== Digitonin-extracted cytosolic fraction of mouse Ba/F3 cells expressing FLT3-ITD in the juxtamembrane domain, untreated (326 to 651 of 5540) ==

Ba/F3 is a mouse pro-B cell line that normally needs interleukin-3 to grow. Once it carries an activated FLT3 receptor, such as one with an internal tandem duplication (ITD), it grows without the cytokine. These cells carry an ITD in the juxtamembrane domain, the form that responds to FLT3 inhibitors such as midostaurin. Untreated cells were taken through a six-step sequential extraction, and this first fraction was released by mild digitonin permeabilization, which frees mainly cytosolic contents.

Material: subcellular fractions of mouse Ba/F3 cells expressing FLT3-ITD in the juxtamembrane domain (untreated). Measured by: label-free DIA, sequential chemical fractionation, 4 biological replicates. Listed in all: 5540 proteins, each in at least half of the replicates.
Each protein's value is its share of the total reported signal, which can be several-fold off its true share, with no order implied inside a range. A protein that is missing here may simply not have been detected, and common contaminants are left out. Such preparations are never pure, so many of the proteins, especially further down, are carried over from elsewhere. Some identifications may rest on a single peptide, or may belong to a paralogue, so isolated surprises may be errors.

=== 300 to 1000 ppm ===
- Abce1 (ATP-binding cassette sub-family E member 1): usual location: cytoplasm and mitochondrion
- Acp1 (Low molecular weight phosphotyrosine protein phosphatase): usual location: cytoplasm
- Actn4 (Alpha-actinin-4): usual location: nucleus and cytoplasm
- Adprh (ADP-ribosylhydrolase ARH1)
- Adsl (Adenylosuccinate lyase)
- Adss
- Aimp1 (Aminoacyl tRNA synthase complex-interacting multifunctional protein 1): usual location: nucleus and cytoplasm
- Aimp2 (Aminoacyl tRNA synthase complex-interacting multifunctional protein 2): usual location: cytoplasm and cytosol
- Ak6 (Adenylate kinase isoenzyme 6): usual location: cytoplasm and nucleus
- Ankfy1 (Rabankyrin-5): usual location: cytoplasm and endosome membrane
- Anxa1 (Annexin A1): usual location: nucleus and cytoplasm
- Anxa6 (Annexin A6): usual location: cytoplasm and melanosome
- Arcn1 (Coatomer subunit delta): usual location: cytoplasm and Golgi
- Arhgef1 (Rho guanine nucleotide exchange factor 1): usual location: cytoplasm and membrane
- Arl3 (ADP-ribosylation factor-like protein 3): usual location: Golgi and cytoplasm
- Arpc1b (Actin-related protein 2/3 complex subunit 1B): usual location: cytoplasm and cytoskeleton
- Arpc4 (Actin-related protein 2/3 complex subunit 4): usual location: cytoplasm and cytoskeleton
- Arpc5l (Actin-related protein 2/3 complex subunit 5-like protein): usual location: cytoplasm and cytoskeleton
- Arpp19 (cAMP-regulated phosphoprotein 19): usual location: cytoplasm
- Asns (Asparagine synthetase [glutamine-hydrolyzing])
- Atp6v1a (V-type proton ATPase catalytic subunit A): usual location: cytoplasm and cytosol
- Atp6v1f (V-type proton ATPase subunit F): usual location: cytoplasmic vesicle and secretory vesicle
- Capza2 (F-actin-capping protein subunit alpha-2)
- Capzb (F-actin-capping protein subunit beta): usual location: cytoplasm and cytoskeleton
- Casp3 (Caspase-3): usual location: cytoplasm
- Cbx1 (Chromobox protein homolog 1): usual location: nucleus
- Cd68 (Macrosialin): usual location: endosome membrane and lysosome
- Cdk1 (Cyclin-dependent kinase 1): usual location: nucleus and cytoplasm
- Cmpk1 (UMP-CMP kinase): usual location: nucleus and cytoplasm
- Copb1 (Coatomer subunit beta): usual location: cytoplasm and Golgi
- Cops2 (COP9 signalosome complex subunit 2): usual location: cytoplasm and nucleus
- Creg1 (Protein CREG1): usual location: secreted
- Cse1l (Exportin-2): usual location: cytoplasm and nucleus
- Ctps1 (CTP synthase 1): usual location: cytoplasm and cytosol
- Ctsb (Cathepsin B): usual location: lysosome and melanosome
- Cycs (Cytochrome c, somatic): usual location: mitochondrion
- Dbi (Acyl-CoA-binding protein): usual location: endoplasmic reticulum and Golgi
- Ddx1 (ATP-dependent RNA helicase DDX1): usual location: nucleus and cytoplasm
- Ddx39a (ATP-dependent RNA helicase DDX39A): usual location: nucleus and cytoplasm
- Ddx6 (Probable ATP-dependent RNA helicase DDX6): usual location: cytoplasm and p-body
- Dnaja1 (DnaJ homolog subfamily A member 1): usual location: membrane and cytoplasm
- Dnm1l (Dynamin-1-like protein): usual location: cytoplasm and cytosol
- Dnpep (Aspartyl aminopeptidase): usual location: cytoplasm
- Dpy30 (Protein dpy-30 homolog): usual location: nucleus and Golgi
- Dpysl2 (Dihydropyrimidinase-related protein 2): usual location: cytoplasm and cytosol
- Ecpas (Proteasome adapter and scaffold protein ECM29): usual location: endoplasmic reticulum and endosome
- Eef1e1 (Eukaryotic translation elongation factor 1 epsilon-1): usual location: cytoplasm and nucleus
- Eif2b5 (Translation initiation factor eIF2B subunit epsilon): usual location: cytoplasm and cytosol
- Eif2s1 (Eukaryotic translation initiation factor 2 subunit 1): usual location: cytoplasm and stress granule
- Eif2s3x (Eukaryotic translation initiation factor 2 subunit 3, X-linked): usual location: cytoplasm and cytosol
- Eif3c (Eukaryotic translation initiation factor 3 subunit C): usual location: cytoplasm
- Eif3i (Eukaryotic translation initiation factor 3 subunit I): usual location: cytoplasm
- Eif3k (Eukaryotic translation initiation factor 3 subunit K): usual location: nucleus and cytoplasm
- Eif3l (Eukaryotic translation initiation factor 3 subunit L): usual location: cytoplasm
- Eif4b (Eukaryotic translation initiation factor 4B)
- Eif4h (Eukaryotic translation initiation factor 4H): usual location: cytoplasm and perinuclear region
- Elavl1 (ELAV-like protein 1): usual location: cytoplasm and nucleus
- Eprs
- Ero1a (ERO1-like protein alpha): usual location: endoplasmic reticulum and Golgi
- Esd (S-formylglutathione hydrolase): usual location: cytoplasm and cytoplasmic vesicle
- Fabp5 (Fatty acid-binding protein 5): usual location: cytoplasm and nucleus
- Fam49b
- Fam98b (Protein FAM98B): usual location: nucleus and cytoplasm
- Farsb (Phenylalanine--tRNA ligase beta subunit): usual location: cytoplasm
- Fen1 (Flap endonuclease 1): usual location: nucleus and nucleolus
- Fermt3 (Fermitin family homolog 3): usual location: cell projection and podosome
- Flnb (Filamin-B): usual location: cytoplasm and cell cortex
- Frg1 (Protein FRG1): usual location: nucleus and cajal body
- Fth1 (Ferritin heavy chain): usual location: cytoplasm and cytoplasmic vesicle
- G6pdx (Glucose-6-phosphate 1-dehydrogenase X): usual location: cytoplasm and cytosol
- Glod4 (Glyoxalase domain-containing protein 4): usual location: mitochondrion
- Glrx3 (Glutaredoxin-3): usual location: cytoplasm and cytosol
- Gmfb (Glia maturation factor beta)
- Gmps (GMP synthase [glutamine-hydrolyzing]): usual location: cytoplasm and cytosol
- Gnai2 (Guanine nucleotide-binding protein G(i) subunit alpha-2): usual location: cytoplasm and cytoskeleton
- Got1 (Aspartate aminotransferase, cytoplasmic): usual location: cytoplasm
- Grb2 (Growth factor receptor-bound protein 2): usual location: nucleus and cytoplasm
- Grhpr (Glyoxylate reductase/hydroxypyruvate reductase)
- Gsn (Gelsolin): usual location: cytoplasm and cytoskeleton
- Gspt1 (Eukaryotic peptide chain release factor GTP-binding subunit ERF3A)
- Gsr (Glutathione reductase, mitochondrial): usual location: mitochondrion and cytoplasm
- Gtpbp1 (GTP-binding protein 1): usual location: cytoplasm
- Heatr3 (HEAT repeat-containing protein 3)
- Hk2 (Hexokinase-2): usual location: mitochondrion and cytoplasm
- Hnrnpdl (Heterogeneous nuclear ribonucleoprotein D-like): usual location: nucleus and cytoplasm
- Hnrnph1 (Heterogeneous nuclear ribonucleoprotein H): usual location: nucleus and nucleoplasm
- Hspa4 (Heat shock 70 kDa protein 4): usual location: cytoplasm
- Hyou1 (Hypoxia up-regulated protein 1): usual location: endoplasmic reticulum
- Idi1 (Isopentenyl-diphosphate Delta-isomerase 1): usual location: peroxisome
- Ilf3 (Interleukin enhancer-binding factor 3): usual location: nucleus and nucleolus
- Isoc1 (Isochorismatase domain-containing protein 1)
- Isyna1 (Inositol-3-phosphate synthase 1): usual location: cytoplasm
- Itfg2 (KICSTOR complex protein ITFG2): usual location: lysosome
- Itpa (Inosine triphosphate pyrophosphatase): usual location: cytoplasm
- Kars
- Kctd9 (BTB/POZ domain-containing protein KCTD9)
- Khsrp (Far upstream element-binding protein 2): usual location: nucleus and cytoplasm
- Larp1 (La-related protein 1): usual location: cytoplasm and cytoplasmic granule
- Lars
- Llph (Protein LLP homolog): usual location: nucleus and nucleolus
- Lta4h (Leukotriene A-4 hydrolase): usual location: cytoplasm
- Lypla1 (Acyl-protein thioesterase 1): usual location: cytoplasm and cell membrane
- Man2b1 (Lysosomal alpha-mannosidase): usual location: lysosome
- Mapk1 (Mitogen-activated protein kinase 1): usual location: cytoplasm and cytoskeleton
- Mars
- Mat2a (S-adenosylmethionine synthase isoform type-2)
- Matr3 (Matrin-3): usual location: nucleus
- Mcm4 (DNA replication licensing factor MCM4): usual location: nucleus and chromosome
- Mcm6 (DNA replication licensing factor MCM6): usual location: nucleus and chromosome
- Mesd (LRP chaperone MESD): usual location: endoplasmic reticulum
- Metap2 (Methionine aminopeptidase 2): usual location: cytoplasm
- Msh6 (DNA mismatch repair protein Msh6): usual location: nucleus and chromosome
- Msn (Moesin): usual location: cell membrane and cytoplasm
- Mtpn (Myotrophin): usual location: cytoplasm and nucleus
- Mybbp1a (Myb-binding protein 1A): usual location: nucleus and nucleolus
- Myg1 (MYG1 exonuclease): usual location: nucleus and nucleoplasm
- Nasp (Nuclear autoantigenic sperm protein): usual location: cytoplasm and nucleus
- Naxe (NAD(P)H-hydrate epimerase): usual location: mitochondrion and secreted
- Ndrg1 (Protein NDRG1): usual location: cytoplasm and cytosol
- Nedd4 (E3 ubiquitin-protein ligase NEDD4): usual location: cytoplasm and nucleus
- Nono (Non-POU domain-containing octamer-binding protein): usual location: nucleus and nucleolus
- Nop16 (Nucleolar protein 16): usual location: nucleus and nucleolus
- Nsf (Vesicle-fusing ATPase): usual location: cytoplasm
- Nudt16 (U8 snoRNA-decapping enzyme): usual location: nucleus and nucleolus
- Nudt5 (ADP-sugar pyrophosphatase): usual location: nucleus
- Nup50 (Nuclear pore complex protein Nup50): usual location: nucleus and nuclear pore complex
- Nup62 (Nuclear pore glycoprotein p62): usual location: nucleus and nuclear pore complex
- Pabpc4
- Pafah1b1 (Platelet-activating factor acetylhydrolase IB subunit beta): usual location: cytoplasm and cytoskeleton
- Pdcd10 (Programmed cell death protein 10): usual location: cytoplasm and Golgi
- Pdcd5 (Programmed cell death protein 5)
- Pde6d (Retinal rod rhodopsin-sensitive cGMP 3',5'-cyclic phosphodiesterase subunit delta): usual location: cytoplasm and cytosol
- Pdia4 (Protein disulfide-isomerase A4): usual location: endoplasmic reticulum and melanosome
- Pfdn1 (Prefoldin subunit 1)
- Pgm1 (Phosphoglucomutase-1): usual location: cytoplasm
- Pnp (Purine nucleoside phosphorylase): usual location: cytoplasm
- Pold2 (DNA polymerase delta subunit 2): usual location: nucleus
- Pold3 (DNA polymerase delta subunit 3): usual location: cytoplasm and nucleus
- Pomp (Proteasome maturation protein): usual location: cytoplasm and cytosol
- Ppib (Peptidyl-prolyl cis-trans isomerase B): usual location: endoplasmic reticulum and melanosome
- Ppp1ca (Serine/threonine-protein phosphatase PP1-alpha catalytic subunit): usual location: cytoplasm and nucleus
- Ppp1r7 (Protein phosphatase 1 regulatory subunit 7): usual location: nucleus
- Ppp4c (Serine/threonine-protein phosphatase 4 catalytic subunit): usual location: cytoplasm and nucleus
- Prdx2 (Peroxiredoxin-2): usual location: cytoplasm
- Prdx4 (Peroxiredoxin-4): usual location: cytoplasm and endoplasmic reticulum
- Prmt1 (Protein arginine N-methyltransferase 1): usual location: nucleus and nucleoplasm
- Prmt5 (Protein arginine N-methyltransferase 5): usual location: cytoplasm and nucleus
- Prpf19 (Pre-mRNA-processing factor 19): usual location: nucleus and nucleoplasm
- Prpf31 (U4/U6 small nuclear ribonucleoprotein Prp31): usual location: nucleus and cajal body
- Psap (Prosaposin): usual location: secreted and lysosome
- Psma2 (Proteasome subunit alpha type-2): usual location: cytoplasm and nucleus
- Psma6 (Proteasome subunit alpha type-6): usual location: cytoplasm and nucleus
- Psmb2 (Proteasome subunit beta type-2): usual location: cytoplasm and nucleus
- Psmb3 (Proteasome subunit beta type-3): usual location: cytoplasm and nucleus
- Psmb6 (Proteasome subunit beta type-6): usual location: cytoplasm and nucleus
- Psmb8 (Proteasome subunit beta type-8): usual location: cytoplasm and nucleus
- Psmc2 (26S proteasome regulatory subunit 7): usual location: cytoplasm
- Psmc3 (26S proteasome regulatory subunit 6A): usual location: cytoplasm and nucleus
- Psmd1 (26S proteasome non-ATPase regulatory subunit 1)
- Psmd2 (26S proteasome non-ATPase regulatory subunit 2)
- Psmd4 (26S proteasome non-ATPase regulatory subunit 4)
- Psmd6 (26S proteasome non-ATPase regulatory subunit 6)
- Psmd9 (26S proteasome non-ATPase regulatory subunit 9)
- Psme3 (Proteasome activator complex subunit 3): usual location: nucleus and cytoplasm
- Ptpn6 (Tyrosine-protein phosphatase non-receptor type 6): usual location: cytoplasm and nucleus
- Qars
- Qdpr (Dihydropteridine reductase)
- Rab1b (Ras-related protein Rab-1B): usual location: cytoplasm and membrane
- Ranbp3 (Ran-binding protein 3): usual location: cytoplasm and nucleus
- Rangap1 (Ran GTPase-activating protein 1): usual location: cytoplasm and nucleus
- Rars
- Rdx (Radixin): usual location: cell membrane and cytoplasm
- Rfc5 (Replication factor C subunit 5): usual location: nucleus
- Rnaseh2a (Ribonuclease H2 subunit A): usual location: nucleus
- Rpl35 (Large ribosomal subunit protein uL29): usual location: cytoplasm
- Rpl38 (Large ribosomal subunit protein eL38): usual location: cytoplasm
- Rps27a (Ubiquitin-ribosomal protein eS31 fusion protein): usual location: cytoplasm and nucleus
- Rsl1d1 (Ribosomal L1 domain-containing protein 1): usual location: nucleus and nucleolus
- Rsu1 (Ras suppressor protein 1)
- Sars
- Sdf2l1 (Stromal cell-derived factor 2-like protein 1): usual location: endoplasmic reticulum
- Sepsecs (O-phosphoseryl-tRNA(Sec) selenium transferase): usual location: cytoplasm
- Serbp1 (SERPINE1 mRNA-binding protein 1): usual location: cytoplasm and nucleus
- Sf1 (Splicing factor 1): usual location: nucleus
- Sh3bgrl (Adapter Sh3bgrl): usual location: cytoplasm and cytosol
- Skp1 (S-phase kinase-associated protein 1)
- Slc3a2 (Amino acid transporter heavy chain SLC3A2): usual location: apical cell membrane and cell membrane
- Snd1 (Staphylococcal nuclease domain-containing protein 1): usual location: cytoplasm and nucleus
- Snrnp70 (U1 small nuclear ribonucleoprotein 70 kDa): usual location: nucleus and nucleoplasm
- Snrpd3 (Small nuclear ribonucleoprotein Sm D3): usual location: cytoplasm and cytosol
- Snrpg (Small nuclear ribonucleoprotein G): usual location: cytoplasm and cytosol
- Snx3 (Sorting nexin-3): usual location: early endosome and cytoplasmic vesicle
- Sqle (Squalene monooxygenase): usual location: microsome membrane and endoplasmic reticulum
- Srsf11
- Ssb (Lupus La protein homolog): usual location: nucleus
- Ssrp1 (FACT complex subunit SSRP1): usual location: nucleus and chromosome
- Tgm2 (Protein-glutamine gamma-glutamyltransferase 2): usual location: cytoplasm and cytosol
- Tmed5 (Transmembrane emp24 domain-containing protein 5): usual location: endoplasmic reticulum and Golgi
- Tpd52l2 (Tumor protein D54)
- Tpp2 (Tripeptidyl-peptidase 2): usual location: cytoplasm and nucleus
- Tpt1 (Translationally-controlled tumor protein): usual location: cytoplasm
- Trmt2a (tRNA (uracil-5-)-methyltransferase homolog A): usual location: cytoplasm and cytosol
- Tsn (Translin): usual location: cytoplasm and nucleus
- Ttll12 (Tubulin--tyrosine ligase-like protein 12): usual location: cytoplasm and midbody
- Tuba8 (Tubulin alpha-8 chain): usual location: cytoplasm and cytoskeleton
- Tubb4b (Tubulin beta-4B chain): usual location: cytoplasm and cytoskeleton
- Tubb6 (Tubulin beta-6 chain): usual location: cytoplasm and cytoskeleton
- Txnl1 (Thioredoxin-like protein 1): usual location: cytoplasm and nucleus
- Ube2c (Ubiquitin-conjugating enzyme E2 C)
- Ube2k (Ubiquitin-conjugating enzyme E2 K): usual location: cytoplasm
- Ubfd1 (Ubiquitin domain-containing protein UBFD1)
- Ubqln1 (Ubiquilin-1): usual location: nucleus and cytoplasm
- Usp7 (Ubiquitin carboxyl-terminal hydrolase 7): usual location: nucleus and cytoplasm
- Vps25 (Vacuolar protein-sorting-associated protein 25): usual location: cytoplasm and endosome membrane
- Vps35 (Vacuolar protein sorting-associated protein 35): usual location: cytoplasm and membrane
- Vps52 (Vacuolar protein sorting-associated protein 52 homolog): usual location: Golgi and endosome membrane
- Vwa5a (von Willebrand factor A domain-containing protein 5A)
- Wbp11 (WW domain-binding protein 11): usual location: nucleus and cytoplasm
- Wdr61
- Zc3h15 (Zinc finger CCCH domain-containing protein 15): usual location: cytoplasm and nucleus
- Znf706 (Zinc finger protein 706): usual location: cytoplasm and nucleus

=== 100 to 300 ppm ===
- Aars
- Actbl2 (Beta-actin-like protein 2): usual location: cytoplasm and cytoskeleton
- Adh5 (Alcohol dehydrogenase class-3): usual location: cytoplasm
- Adi1 (Acireductone dioxygenase): usual location: cytoplasm and nucleus
- Adk (Adenosine kinase): usual location: nucleus and cytoplasm
- Ahsa1 (Activator of 90 kDa heat shock protein ATPase homolog 1): usual location: cytoplasm and cytosol
- Ak2 (Adenylate kinase 2, mitochondrial): usual location: mitochondrion
- Atg3 (Ubiquitin-like-conjugating enzyme ATG3): usual location: cytoplasm
- Atp1b3 (Sodium/potassium-transporting ATPase subunit beta-3): usual location: apical cell membrane and basolateral cell membrane
- Bag6 (Large proline-rich protein BAG6): usual location: cytoplasm and cytosol
- Blvra (Biliverdin reductase A): usual location: cytoplasm and cytosol
- Cacybp (Calcyclin-binding protein): usual location: nucleus and cytoplasm
- Cbfb (Core-binding factor subunit beta): usual location: nucleus
- Ccdc71 (Coiled-coil domain-containing protein 71)
- Cdc37 (Hsp90 co-chaperone Cdc37): usual location: cytoplasm
- Cope (Coatomer subunit epsilon): usual location: cytoplasm and Golgi
- Coro1b (Coronin-1B): usual location: cytoplasm and cytoskeleton
- Coro1c (Coronin-1C): usual location: cell membrane and cell projection
- Cpsf6 (Cleavage and polyadenylation specificity factor subunit 6): usual location: nucleus and nucleoplasm
- Crkl (Crk-like protein)
- Dcps (m7GpppX diphosphatase): usual location: cytoplasm and nucleus
- Dctn1 (Dynactin subunit 1): usual location: cytoplasm and cytoskeleton
- Ddb1 (DNA damage-binding protein 1): usual location: cytoplasm and nucleus
- Ddx39b (Spliceosome RNA helicase Ddx39b): usual location: nucleus and cytoplasm
- Ddx3x (ATP-dependent RNA helicase DDX3X): usual location: cell membrane and nucleus
- Ddx42 (ATP-dependent RNA helicase DDX42): usual location: cytoplasm and nucleus
- Ddx5 (Probable ATP-dependent RNA helicase DDX5): usual location: nucleus and nucleolus
- Dkc1 (H/ACA ribonucleoprotein complex subunit DKC1): usual location: nucleus and nucleolus
- Eif1 (Eukaryotic translation initiation factor 1): usual location: cytoplasm
- Eif4g1 (Eukaryotic translation initiation factor 4 gamma 1): usual location: cytoplasm and nucleus
- Emc2 (ER membrane protein complex subunit 2): usual location: endoplasmic reticulum
- Fbl (rRNA 2'-O-methyltransferase fibrillarin): usual location: nucleus and nucleolus
- Fh (Fumarate hydratase, mitochondrial): usual location: mitochondrion and cytoplasm
- Ftl1 (Ferritin light chain 1): usual location: cytoplasm and cytoplasmic vesicle
- Gfpt1 (Glutamine--fructose-6-phosphate aminotransferase [isomerizing] 1)
- Gmppb (Mannose-1-phosphate guanylyltransferase catalytic subunit beta): usual location: cytoplasm
- Hcls1 (Hematopoietic lineage cell-specific protein): usual location: mitochondrion
- Hikeshi (Protein Hikeshi): usual location: cytoplasm and cytosol
- Hnrnpc (Heterogeneous nuclear ribonucleoproteins C1/C2): usual location: nucleus
- Hnrnpll (Heterogeneous nuclear ribonucleoprotein L-like)
- Hsph1 (Heat shock protein 105 kDa): usual location: cytoplasm and nucleus
- Ipo11 (Importin-11): usual location: cytoplasm and nucleus
- Ipo4 (Importin-4): usual location: cytoplasm and nucleus
- Iqgap1 (Ras GTPase-activating-like protein IQGAP1): usual location: cell membrane and nucleus
- Limd2 (LIM domain-containing protein 2): usual location: cytoplasm and nucleus
- Lman1 (Protein ERGIC-53): usual location: endoplasmic reticulum and Golgi
- Luc7l (Putative RNA-binding protein Luc7-like 1)
- Map2k1 (Dual specificity mitogen-activated protein kinase kinase 1): usual location: cytoplasm and cytoskeleton
- Mat2b (Methionine adenosyltransferase 2 subunit beta)
- Metap1 (Methionine aminopeptidase 1): usual location: cytoplasm
- Mri1 (Methylthioribose-1-phosphate isomerase): usual location: cytoplasm and nucleus
- Msh2 (DNA mismatch repair protein Msh2): usual location: nucleus and chromosome
- Nampt (Nicotinamide phosphoribosyltransferase): usual location: nucleus and cytoplasm
- Ncapd2 (Condensin complex subunit 1): usual location: nucleus and cytoplasm
- Nelfa (Negative elongation factor A): usual location: nucleus
- Nhlrc2 (NHL repeat-containing protein 2): usual location: cytoplasm and cytosol
- Nt5c3b (7-methylguanosine phosphate-specific 5'-nucleotidase): usual location: cytoplasm
- Nudt21 (Cleavage and polyadenylation specificity factor subunit 5): usual location: nucleus and cytoplasm
- Parvg (Gamma-parvin): usual location: cell junction and focal adhesion
- Pdcd6 (Programmed cell death protein 6): usual location: endoplasmic reticulum and cytoplasmic vesicle
- Pgp (Glycerol-3-phosphate phosphatase)
- Plec (Plectin): usual location: cytoplasm and cytoskeleton
- Plek (Pleckstrin)
- Plpbp (Pyridoxal phosphate homeostasis protein)
- Ppat (Amidophosphoribosyltransferase)
- Ppp2r5d
- Prkar1a (cAMP-dependent protein kinase type I-alpha regulatory subunit): usual location: cell membrane
- Prkcsh (Glucosidase 2 subunit beta): usual location: endoplasmic reticulum
- Psmc5 (26S proteasome regulatory subunit 8): usual location: cytoplasm and nucleus
- Psmc6 (26S proteasome regulatory subunit 10B): usual location: cytoplasm and nucleus
- Psmg3 (Proteasome assembly chaperone 3)
- Pspc1 (Paraspeckle component 1): usual location: nucleus and nucleolus
- Pwp1 (Periodic tryptophan protein 1 homolog): usual location: nucleus and nucleolus
- Rad23b (UV excision repair protein RAD23 homolog B): usual location: nucleus and cytoplasm
- Rpia (Ribose-5-phosphate isomerase)
- Rpl22 (Large ribosomal subunit protein eL22): usual location: cytoplasm
- Rwdd1 (RWD domain-containing protein 1)
- S100a10 (Protein S100-A10)
- Sae1 (SUMO-activating enzyme subunit 1): usual location: nucleus
- Scly (Selenocysteine lyase): usual location: cytoplasm and cytosol
- Sep-01
- Sf3b1 (Splicing factor 3B subunit 1): usual location: nucleus
- Sf3b2 (Splicing factor 3B subunit 2): usual location: nucleus
- Sfpq (Splicing factor, proline- and glutamine-rich): usual location: nucleus and cytoplasm
- Shmt1 (Serine hydroxymethyltransferase, cytosolic): usual location: cytoplasm
- Smc2 (Structural maintenance of chromosomes protein 2): usual location: nucleus and cytoplasm
- Snap29 (Synaptosomal-associated protein 29): usual location: cytoplasm and Golgi
- Snf8 (Vacuolar-sorting protein SNF8): usual location: cytoplasm and endosome membrane
- Srsf9 (Serine/arginine-rich splicing factor 9): usual location: nucleus
- Strap (Serine-threonine kinase receptor-associated protein): usual location: cytoplasm and nucleus
- Tardbp (TAR DNA-binding protein 43): usual location: nucleus and cytoplasm
- Tars
- Tpm3 (Tropomyosin alpha-3 chain): usual location: cytoplasm and cytoskeleton
- Trmt112 (Multifunctional methyltransferase subunit TRM112-like protein): usual location: nucleus and nucleoplasm
- Twistnb
- U2af1 (Splicing factor U2AF 35 kDa subunit): usual location: nucleus
- Uba2 (SUMO-activating enzyme subunit 2): usual location: cytoplasm and nucleus
- Uba6 (Ubiquitin-like modifier-activating enzyme 6)
- Uchl3 (Ubiquitin carboxyl-terminal hydrolase isozyme L3): usual location: cytoplasm
- Ufc1 (Ubiquitin-fold modifier-conjugating enzyme 1)
- Vat1 (Synaptic vesicle membrane protein VAT-1 homolog): usual location: cytoplasm and mitochondrion
- Vps26a (Vacuolar protein sorting-associated protein 26A): usual location: cytoplasm and endosome membrane
- Vps4b (Vacuolar protein sorting-associated protein 4B): usual location: late endosome membrane
- Yars
- Ywhag (14-3-3 protein gamma): usual location: cytoplasm and cytosol